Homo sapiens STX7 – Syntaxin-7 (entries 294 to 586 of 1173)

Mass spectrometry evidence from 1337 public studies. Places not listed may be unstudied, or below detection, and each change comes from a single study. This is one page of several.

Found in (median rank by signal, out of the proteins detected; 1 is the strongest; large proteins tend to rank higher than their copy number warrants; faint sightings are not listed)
- SNU-C5 cells (Homo sapiens with Escherichia coli)	rank 1900 of 9100 (1 study)
- intermediate monocytes	rank 1300 of 4100 (1 study)
- differentiated neural progenitor cells	rank 1500 of 5900 (1 study)
- mesenchymal stem cells	rank 1400 of 4800 (4 studies, 450 to 1500)
- EOL-1 cells	rank 1500 of 5900 (1 study)
- Merkel cell carcinoma xenograft tumor (Homo sapiens with Mus musculus)	rank 2000 of 11000 (1 study)
- MDA-MB-435 cells	rank 880 of 2000 (1 study)
- tubulointerstitium	rank 710 of 1300 (1 study)
- MUTZ-3 cells	rank 1300 of 4200 (1 study)
- NCI-H292 cells	rank 890 of 2000 (1 study)
- SNU-C5 cells	rank 1800 of 8000 (1 study)
- kidney organoids	rank 1200 of 3800 (2 studies, 1100 to 1300)
- blastocyst	rank 1500 of 5800 (1 study)
- saliva	rank 620 of 990 (2 studies, 450 to 800)
- iPSC-derived midbrain progenitor cells	rank 1600 of 6700 (1 study)
- ovarian tumor	rank 1700 of 7300 (3 studies, 1500 to 2200)
- ileum	rank 1200 of 3500 (1 study)
- esophagus	rank 1500 of 5800 (3 studies, 120 to 2600)
- SU.86.86 cells	rank 1800 of 7900 (1 study)
- cardiac organoids	rank 1400 of 5200 (2 studies, 1300 to 1600)
- kidney cortex	rank 1400 of 4600 (2 studies, 870 to 1800)
- U-87 MG cells	rank 1700 of 7400 (3 studies, 920 to 1900)
- cortical organoids	rank 1400 of 4900 (4 studies, 520 to 1600)
- Panc-1 cells	rank 1600 of 6200 (6 studies, 1100 to 2600)
- kidney tubular epithelial cells	rank 1900 of 9200 (1 study)
- monocyte-derived dendritic cells	rank 930 of 2100 (1 study)
- pericytes	rank 1600 of 6500 (1 study)
- frontal lobe	rank 1100 of 3000 (1 study)
- SW1463 cells	rank 1900 of 8600 (1 study)
- CD8+ CAR-T cells	rank 1600 of 6400 (1 study)
- duodenum	rank 780 of 1500 (1 study)
- OCI-AML2 cells	rank 1500 of 5200 (2 studies, 1300 to 1600)
- adipocytes	rank 1200 of 3700 (2 studies, 1200 to 1300)
- sonicate fluid	rank 1100 of 2700 (1 study)
- iPSC-derived astrocytes	rank 1700 of 6800 (4 studies, 1100 to 2000)
- decidua	rank 900 of 1900 (1 study)
- low-grade serous ovarian carcinoma cell lines	rank 1500 of 5500 (1 study)
- breast	rank 1600 of 5900 (3 studies, 940 to 1700)
- endometrium	rank 1300 of 4000 (1 study)
- 1321N1 cells	rank 2200 of 11000 (1 study)
- transplanted colon organoids	rank 1400 of 4700 (1 study)
- stratum corneum	rank 1200 of 3500 (1 study)
- patient-derived tumoroids	rank 1700 of 6600 (1 study)
- middle temporal gyrus	rank 1200 of 3200 (1 study)
- iPSC-derived neuronal cells	rank 1800 of 7600 (1 study)
- NCM460 cells	rank 770 of 1300 (1 study)
- choroid plexus organoids	rank 1700 of 6300 (1 study)
- LS174T cells	rank 1600 of 6000 (1 study)
- COR-L24 cells	rank 1900 of 8500 (1 study)
- Mono-Mac-6 cells	rank 1600 of 6000 (1 study)
- prostate cancer cells	rank 1800 of 7100 (3 studies, 1100 to 3700)
- CaOV3 cells	rank 1500 of 5000 (1 study)
- GSC456 glioblastoma stem cells	rank 1800 of 7000 (1 study)
- Kasumi-1 cells	rank 1400 of 4500 (3 studies, 1100 to 1600)
- bronchoalveolar lavage fluid	rank 940 of 2000 (3 studies, 770 to 1200)
- KM12 cells	rank 1700 of 6700 (1 study)
- HT-29 cells	rank 1800 of 7500 (5 studies, 780 to 2800)
- hTERT RPE-1 cells	rank 1800 of 7100 (3 studies, 1100 to 2600)
- drain fluid	rank 820 of 1500 (1 study)
- meningioma	rank 700 of 1100 (1 study)
- hepatic progenitor cells	rank 1200 of 3400 (1 study)
- SET-2 cells	rank 1600 of 5900 (1 study)
- lung airway cells	rank 820 of 1500 (1 study)
- SNU-387 cells	rank 1700 of 6300 (2 studies, 650 to 2700)
- SQ20B cells	rank 1200 of 3200 (1 study)
- RMG-1 cells	rank 1100 of 2500 (1 study)
- induced pluripotent stem cells	rank 1800 of 7200 (19 studies, middle half 1500 to 2600)
- HUVEC-CS cells	rank 1700 of 5900 (1 study)
- colon mucosa	rank 1400 of 4200 (3 studies, 910 to 1600)
- distal colon	rank 850 of 1600 (1 study)
- enteroids	rank 1700 of 6300 (1 study)
- prostate	rank 1500 of 4700 (2 studies, 1000 to 1900)
- neuroepithelial stem cells	rank 1200 of 3200 (1 study)
- cerebellum	rank 1300 of 3700 (5 studies, 890 to 2100)
- SW480 cells	rank 1800 of 6700 (8 studies, middle half 1400 to 2500)
- lentoid bodies	rank 2000 of 8700 (1 study)
- PSN1 cells	rank 2100 of 8900 (1 study)
- lymphoblastoid cells	rank 1300 of 3600 (2 studies, 1100 to 1500)
- dental pulp stem cells	rank 1400 of 4400 (1 study)
- luminal progenitor cells	rank 1700 of 5800 (1 study)
- mural thrombus	rank 910 of 1700 (1 study)
- C1R cells	rank 1000 of 2200 (1 study)
- OCI-AML5 cells	rank 1700 of 5900 (1 study)
- Huh-7 Lunet cells	rank 1100 of 2700 (1 study)
- 2-cell embryo	rank 1700 of 6100 (1 study)
- SKM-1 cells	rank 1700 of 6000 (1 study)
- neural progenitor cells	rank 1800 of 6500 (4 studies, 1300 to 1900)
- keratinocytes	rank 1400 of 4100 (6 studies, 1100 to 2700)
- proximal colon	rank 880 of 1600 (1 study)
- pancreatic duct-like organoids	rank 1600 of 5200 (2 studies, 1200 to 2000)
- left ventricle myocardium	rank 930 of 1700 (2 studies, 550 to 1300)
- colon organoids	rank 1600 of 4800 (2 studies, 1500 to 1600)
- WM-266-4 cells	rank 1100 of 2500 (1 study)
- nasal secretions	rank 840 of 1400 (1 study)
- AC16 cells (Homo sapiens with Severe acute respiratory syndrome coronavirus 2)	rank 1500 of 4400 (1 study)
- Patu-T cells	rank 1200 of 2800 (1 study)
- Jurkat cells	rank 1800 of 6700 (12 studies, middle half 1600 to 2100)
- SD-1 cells	rank 1700 of 5700 (1 study)
- HaCaT cells	rank 1700 of 5800 (5 studies, 1400 to 3700)
- acute myeloid leukemia cells	rank 1500 of 4300 (1 study)
- HK-2 cells (Homo sapiens with Severe acute respiratory syndrome coronavirus 2)	rank 1500 of 4300 (1 study)
- mesangial cells	rank 1900 of 6800 (1 study)
- CuFi-5 cells	rank 1400 of 3700 (1 study)
- thrombus	rank 1100 of 2300 (1 study)
- CD4+ T cells	rank 2000 of 7700 (2 studies, 1800 to 2200)
- T24 cells	rank 1500 of 4400 (4 studies, 1100 to 2600)
- DLD-1 cells	rank 1600 of 4600 (7 studies, 1100 to 2600)
- right atrium	rank 1700 of 5200 (2 studies, 1600 to 1800)
- PLB-985 cells	rank 1800 of 5900 (1 study)
- RPTEC/TERT1 cells	rank 1300 of 3300 (2 studies, 1200 to 1500)
- BT-549 cells	rank 1900 of 7000 (3 studies, 1100 to 3600)
- IMR-90 cells	rank 2000 of 7500 (1 study)
- colon cancer cells	rank 1800 of 6100 (1 study)
- sensorimotor cortex	rank 1300 of 3200 (1 study)
- HMEC-1 cells	rank 1300 of 3300 (1 study)
- skin-derived mast cells	rank 1500 of 4100 (1 study)
- cancer-associated fibroblasts	rank 1800 of 6400 (1 study)
- H460 cells	rank 1600 of 4800 (2 studies, 1300 to 1900)
- dermal microvascular endothelial cells	rank 1900 of 6700 (2 studies, 1300 to 2500)
- colon	rank 1500 of 4300 (8 studies, middle half 1400 to 2000)
- stem cell-derived cardiomyocyte aggregates	rank 1500 of 4000 (1 study)
- HAP1 cells	rank 1900 of 7100 (11 studies, middle half 1400 to 2200)
- Calu-3 cells (Homo sapiens with Severe acute respiratory syndrome coronavirus 2)	rank 2000 of 7400 (4 studies, 780 to 2300)
- ascending colon	rank 1100 of 2300 (1 study)
- myocardium	rank 1200 of 2800 (1 study)
- THP-1 cells	rank 1600 of 4800 (17 studies, middle half 1400 to 2400)
- JHOC-5 cells	rank 1900 of 6900 (2 studies, 1200 to 2600)
- prefrontal cortex	rank 950 of 1600 (3 studies, 770 to 1200)
- MCF7 and T47D cells	rank 2000 of 7400 (1 study)
- K562 cells	rank 1800 of 6100 (21 studies, middle half 1400 to 2400)
- terminal ileum	rank 920 of 1500 (1 study)
- EA.hy926 cells	rank 2100 of 7900 (2 studies, 1400 to 2800)
- A673 cells	rank 1800 of 5900 (2 studies, 1700 to 1900)
- coronary artery endothelial cells	rank 1500 of 3900 (4 studies, 490 to 3300)
- HepG2 cells	rank 1800 of 6200 (19 studies, middle half 1400 to 2200)
- cardiac microtissue	rank 1400 of 3300 (1 study)
- medulloblastoma tumor	rank 2100 of 8300 (1 study)
- jejunal enterocytes	rank 1900 of 6200 (1 study)
- A1847 cells	rank 1600 of 4400 (1 study)
- teratoma	rank 1400 of 3400 (1 study)
- dermal interstitial fluid	rank 850 of 1300 (1 study)
- organotypic epidermis	rank 1900 of 6700 (1 study)
- THP-1 macrophages	rank 1700 of 4800 (8 studies, middle half 1200 to 2100)
- epidermal keratinocytes	rank 1400 of 3400 (2 studies, 750 to 2000)
- bronchial epithelial cells (Homo sapiens with Severe acute respiratory syndrome-related coronavirus)	rank 1800 of 5400 (1 study)
- esophageal epithelium	rank 1200 of 2500 (1 study)
- MCF10A cells	rank 1800 of 5600 (9 studies, middle half 1400 to 2100)
- MD55A3 cells	rank 2100 of 7700 (1 study)
- RPE1 cells	rank 1600 of 4600 (3 studies, 1400 to 2800)
- LUHMES cells	rank 1700 of 4700 (2 studies, 1200 to 2100)
- monocytes (Homo sapiens with Zika virus)	rank 1300 of 2800 (1 study)
- PL-21 cells	rank 1800 of 5700 (1 study)
- SK-HEP-1 cells	rank 1500 of 3600 (1 study)
- Caki-2 cells	rank 1400 of 3300 (1 study)
- lymph node perfusate	rank 930 of 1500 (1 study)
- medulloblastoma	rank 2100 of 7700 (2 studies)
- internal thoracic artery endothelial cells	rank 1300 of 3000 (1 study)
- oral squamous cell carcinoma tissue	rank 1000 of 1700 (1 study)
- NCI-H2030 cells	rank 1800 of 5600 (2 studies, 1500 to 2100)
- NALM-6 cells	rank 2200 of 8100 (1 study)
- HFF-1 cells	rank 1800 of 5400 (3 studies, 1500 to 1900)
- pancreatic tumor epithelium	rank 1400 of 3200 (1 study)
- left atrium	rank 1800 of 5300 (1 study)
- bone marrow mesenchymal progenitor cells	rank 1400 of 3500 (1 study)
- iPSC-derived cardioids	rank 1700 of 4600 (1 study)
- THP-1 cells (Homo sapiens with Mycobacterium marinum)	rank 1400 of 3100 (1 study)
- JSQ-3 cells	rank 1400 of 3300 (1 study)
- bronchial epithelial cells (Homo sapiens with Severe acute respiratory syndrome coronavirus 2)	rank 1800 of 5400 (1 study)
- brainstem organoids	rank 1400 of 3000 (1 study)
- SK-N-BE(2) cells	rank 2000 of 6600 (2 studies, 1200 to 2800)
- Hep3B2.1-7 cells	rank 2000 of 6600 (1 study)
- podocytes	rank 1300 of 2700 (2 studies, 1200 to 1300)
- SK-OV-3 cells	rank 1600 of 4400 (4 studies, 890 to 1700)
- ChiPS4 cells	rank 1500 of 3900 (1 study)
- right ventricle myocardium	rank 1300 of 2600 (1 study)
- RERF-LC-KJ cells	rank 1400 of 3300 (1 study)
- iPSC-derived endothelial cells	rank 2100 of 6700 (1 study)
- peripheral blood leukocytes	rank 1600 of 4100 (1 study)
- KMS-34 cells	rank 1700 of 4700 (1 study)
- imBMEP-A cells	rank 1500 of 3500 (1 study)
- ABC-1 cells	rank 1400 of 3300 (1 study)
- left atrial appendage	rank 1200 of 2200 (1 study)
- HEL92.1.7 cells	rank 1900 of 5800 (1 study)
- bone marrow leukemic blasts	rank 1200 of 2200 (1 study)
- PC-3 cells	rank 2000 of 6400 (9 studies, middle half 1700 to 2300)
- saliva (microbial community with Homo sapiens)	rank 940 of 1400 (1 study)
- exocrine pancreas parenchyma	rank 1900 of 5900 (1 study)
- ML-2 cells	rank 1900 of 5800 (1 study)
- MKN45 cells	rank 1300 of 2400 (1 study)
- testis	rank 1900 of 5700 (1 study)
- MDA-MB-231 cells	rank 1700 of 4500 (35 studies, middle half 1400 to 2100)
- chorionic villi	rank 990 of 1500 (1 study)
- CD34+ bone marrow cells	rank 1600 of 4100 (1 study)
- myoblasts	rank 1500 of 3400 (1 study)
- HepAD38 cells	rank 1700 of 4400 (1 study)
- urothelial cells	rank 2200 of 7500 (1 study)
- jejunal mucosa	rank 2100 of 6400 (1 study)
- foreskin fibroblasts	rank 1400 of 3000 (3 studies, 1300 to 1500)
- oral squamous cell carcinoma	rank 1700 of 4600 (1 study)
- glioma stem cells	rank 2400 of 8500 (2 studies, 2000 to 2800)
- LP-1 cells	rank 2300 of 8100 (1 study)
- tumor	rank 2000 of 6200 (1 study)
- NIH:OVCAR-3 cells	rank 1800 of 4900 (1 study)
- alveolar type 2 epithelial cells	rank 1300 of 2600 (1 study)
- iPSC-derived cardiomyocyte differentiation culture	rank 1700 of 4400 (1 study)
- ARPE-19 cells	rank 2100 of 6600 (2 studies, 1500 to 2700)
- TT cells	rank 2300 of 8100 (1 study)
- HEK293T cells	rank 2000 of 5700 (37 studies, middle half 1400 to 2400)
- craniopharyngioma	rank 1600 of 3600 (1 study)
- trigeminal ganglion	rank 1300 of 2300 (1 study)
- Ewing sarcoma xenograft tumors (Homo sapiens with Mus musculus)	rank 2000 of 5600 (1 study)
- HFFF-TERT fibroblasts	rank 2200 of 6900 (2 studies, 1800 to 2500)
- OKF6/TERT1 cells	rank 1700 of 4100 (1 study)
- HFFF-TERT fibroblasts (Homo sapiens with Vaccinia virus)	rank 2200 of 6900 (2 studies, 1900 to 2500)
- urothelial cells (Homo sapiens with BK polyomavirus)	rank 2300 of 7500 (1 study)
- BJ fibroblasts	rank 1300 of 2500 (1 study)
- H1975 cells	rank 1500 of 3000 (1 study)
- Huh1 cells	rank 2000 of 5900 (2 studies, 1900 to 2100)
- OV81.2 cells	rank 2300 of 7200 (1 study)
- pancreatic islets	rank 1800 of 4700 (3 studies, 1500 to 2600)
- HFF-1 cells (Homo sapiens with Human betaherpesvirus 5)	rank 1900 of 5100 (1 study)
- KG-1 cells	rank 2100 of 6000 (1 study)
- pancreatic stellate cells	rank 1700 of 4200 (1 study)
- 293T cells (Homo sapiens with Severe acute respiratory syndrome coronavirus 2)	rank 2300 of 7600 (1 study)
- SCC-25 cells	rank 1500 of 3300 (1 study)
- BT40 cells	rank 1800 of 4600 (1 study)
- ERα-CALUX cells	rank 1800 of 4700 (1 study)
- MDA-MB-468 cells	rank 2100 of 6200 (4 studies, 1500 to 2500)
- ECRF24 cells	rank 1600 of 3300 (1 study)
- HCT116 cells	rank 2000 of 5600 (30 studies, middle half 1700 to 2400)
- HBEC3-KT cells	rank 1800 of 4600 (1 study)
- pancreatic neuroendocrine neoplasm	rank 2300 of 7000 (1 study)
- ACHN cells	rank 1600 of 3400 (1 study)
- myoblasts (Homo sapiens with Zika virus)	rank 1500 of 3300 (1 study)
- pluripotent stem cells	rank 2000 of 5600 (1 study)
- HL-60 cells	rank 2000 of 5500 (4 studies, 900 to 2400)
- ovarian clear cell carcinoma cells	rank 2100 of 6100 (1 study)
- K029A cells	rank 2200 of 6600 (1 study)
- SK-BR-3 cells	rank 2000 of 5600 (3 studies, 830 to 2500)
- sputum	rank 1200 of 1800 (3 studies, 600 to 1200)
- pelvis	rank 2000 of 5400 (1 study)
- Huh7 cells (Homo sapiens with SARS coronavirus)	rank 2200 of 6500 (1 study)
- dermal lymphatic endothelial cells	rank 1900 of 4600 (1 study)
- SK-N-SH cells (Homo sapiens with Severe acute respiratory syndrome coronavirus 2)	rank 1900 of 4600 (1 study)
- LS1034 cells	rank 2400 of 7900 (1 study)
- ovarian carcinoma	rank 1800 of 4400 (1 study)
- SCC13 cells	rank 1800 of 4400 (1 study)
- germinal vesicle oocytes	rank 2200 of 6000 (1 study)
- 293T cells	rank 2000 of 5400 (2 studies, 1700 to 2400)
- BJ-5ta cells	rank 2200 of 6400 (1 study)
- granulosa cells	rank 1800 of 4000 (4 studies, 1100 to 2300)
- SUIT-2 cells	rank 1300 of 2300 (2 studies, 1100 to 1500)
- KYSE-270 cells	rank 2500 of 8300 (1 study)
- embryoid bodies	rank 2400 of 7200 (1 study)
- Caco-2 cells	rank 2000 of 4900 (6 studies, 1100 to 3700)
- MelJuSo cells	rank 2300 of 6700 (1 study)
- SKOV3-IP1 cells	rank 2200 of 6300 (1 study)
- skin	rank 1600 of 3400 (9 studies, middle half 1100 to 1900)
- SUIT-2.028 cells	rank 1200 of 1700 (1 study)
- NB4 cells	rank 2000 of 4900 (2 studies, 1900 to 2000)
- iPS cells	rank 1800 of 3800 (4 studies, 1400 to 2200)
- soleus muscle	rank 1900 of 4700 (2 studies, 1400 to 2500)
- bone marrow mesenchymal stem cells	rank 1800 of 4000 (3 studies, 970 to 3900)
- MM6 cells	rank 2200 of 5900 (1 study)
- skull	rank 1900 of 4200 (2 studies, 1400 to 2300)
- U1 cells (Homo sapiens with Human immunodeficiency virus 1)	rank 2300 of 6400 (1 study)
- Ishikawa cells	rank 2100 of 5400 (2 studies, 2000 to 2300)
- Caco-2 cells (Homo sapiens with Severe acute respiratory syndrome coronavirus 2)	rank 2100 of 5100 (4 studies, 1400 to 2300)
- low-density neutrophils	rank 1600 of 3200 (1 study)
- C3A cells	rank 1700 of 3400 (1 study)
- adipose-derived stem cells	rank 1600 of 3100 (1 study)
- Huh7 xenograft tumor (Homo sapiens with Mus musculus)	rank 1900 of 4400 (1 study)
- neural stem cell spheroids	rank 1500 of 2600 (1 study)
- AGS cells	rank 2100 of 5300 (3 studies, 1300 to 2300)
- muscle-tendon tissue	rank 1600 of 3000 (1 study)
- olfactory neuroepithelial cells	rank 1600 of 2900 (1 study)
- meibomian gland carcinoma cells	rank 1800 of 3800 (1 study)
- paraganglioma	rank 1700 of 3500 (1 study)
- KGN cells	rank 1900 of 4100 (3 studies, 910 to 1900)
- NCI-H23 cells	rank 2300 of 6100 (2 studies, 1800 to 2700)
- SW1710 cells	rank 1500 of 2500 (1 study)
- NCI-H1568 cells	rank 2500 of 7200 (1 study)
- Caki-1 cells	rank 1700 of 3400 (1 study)
- olfactory mucosa	rank 1700 of 3300 (1 study)
- trophectoderm-like cells	rank 2700 of 8600 (1 study)
- WI-38 cells	rank 1500 of 2500 (1 study)
- HPAF-II cells	rank 1700 of 3400 (2 studies, 1200 to 2300)
- H1944 cells	rank 1500 of 2700 (1 study)
- DKFZ-BT40 cells	rank 2300 of 5600 (1 study)
- MDA-MB-231-LM2 cells	rank 2200 of 5600 (1 study)
- RD cells	rank 2600 of 7700 (2 studies, 2300 to 3000)
- H9 embryonic stem cells	rank 2000 of 4600 (1 study)
- VL-17A cells	rank 2400 of 6100 (1 study)